== fb82d02 (Uncharacterized protein LOC548348 isoform 1), Danio rerio ==

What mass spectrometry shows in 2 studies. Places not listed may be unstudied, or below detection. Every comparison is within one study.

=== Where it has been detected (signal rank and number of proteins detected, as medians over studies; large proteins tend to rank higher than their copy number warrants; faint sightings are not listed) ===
- PAC2 cells — rank 2500 of 6400 (1 study)
- liver — rank 3100 of 5200 (1 study)

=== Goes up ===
- day 28 (late stationary phase) vs day 4 (early exponential phase), in zebrafish PAC2 embryonic cell line cultured cells: 1.5x (n=3)